TG 12:0_32:0

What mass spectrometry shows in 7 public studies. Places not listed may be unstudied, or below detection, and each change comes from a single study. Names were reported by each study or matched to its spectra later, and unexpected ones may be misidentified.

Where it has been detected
blood plasma (Homo sapiens) | 3 studies
blood serum (Homo sapiens) | 1 study
MCF-7 cells (Homo sapiens) | 1 study
T-47D cells (Homo sapiens) | 1 study
A549 cells (Homo sapiens) | 1 study

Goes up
bone marrow-derived macrophages from male C57BL/6J mice | TLR3 ligand (48 h) vs no ligand, both preloaded with acetylated LDL | 7.9× (n=4)
bone marrow-derived macrophages from male C57BL/6J mice | TLR4 ligand (48 h) vs no ligand, both preloaded with acetylated LDL | 35× (n=4)
bone marrow-derived macrophages from male C57BL/6J mice | TLR7 ligand (48 h) vs no ligand, both preloaded with acetylated LDL | 15× (n=4)
bone marrow-derived macrophages from male C57BL/6J mice | TLR9 ligand (48 h) vs no ligand, both preloaded with acetylated LDL | 2.5× (n=4)
human MCF-7 breast cancer cells | giredestrant (1 nM, 7 days) vs DMSO | 2× (n=4)
human MCF-7 breast cancer cells | giredestrant plus palbociclib (7 days) vs DMSO | 2.5× (n=4)

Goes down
human T-47D breast cancer cells | giredestrant (1 nM, 7 days) vs DMSO | 1.7× (n=4)
human T-47D breast cancer cells | giredestrant plus palbociclib (7 days) vs DMSO | 1.9× (n=4)